Cavia porcellus RPL10A (Ribosomal protein)

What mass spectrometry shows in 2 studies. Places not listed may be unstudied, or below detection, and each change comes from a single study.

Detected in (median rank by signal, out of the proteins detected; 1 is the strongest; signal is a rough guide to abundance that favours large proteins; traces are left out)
  choroid [#500 of 6700 (1 study)]
  sclera [#490 of 6100 (1 study)]
  retina [#510 of 6600 (1 study)]
  cochlea [#880 of 1300 (1 study)]